**5579041 Protein transport protein Sec61 subunit beta in Aedes aegypti**

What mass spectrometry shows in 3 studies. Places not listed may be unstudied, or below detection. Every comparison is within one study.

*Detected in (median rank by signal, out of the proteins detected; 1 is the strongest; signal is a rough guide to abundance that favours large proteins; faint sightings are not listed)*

* Aag-2 cells (Aedes aegypti with Chikungunya virus) — rank 120 of 1300 (1 study)
* Aag-2 cells — rank 270 of 1400 (1 study)
* testis (Aedes aegypti with Wolbachia pipientis) — rank 840 of 2400 (1 study)
* larva — rank 520 of 860 (1 study)

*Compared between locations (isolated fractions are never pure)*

* early embryo vs testis — Aedes aegypti — 5.2x lower (n=3)